== Danio rerio abcc1 (ATP-binding cassette, sub-family C (CFTR/MRP), member 1) ==

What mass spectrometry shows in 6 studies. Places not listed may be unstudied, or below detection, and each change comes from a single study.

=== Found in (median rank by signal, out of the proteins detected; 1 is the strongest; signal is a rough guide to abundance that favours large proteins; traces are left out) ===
- larval trunk  #1400 of 5700 (1 study)
- sperm  #2100 of 4700 (1 study)
- embryo  #2000 of 3800 (1 study)
- ventricle  #2300 of 5000 (1 study)
- larva  #2700 of 6000 (1 study)
- atrium  #2600 of 5300 (1 study)
- PAC2 cells  #3600 of 6400 (1 study)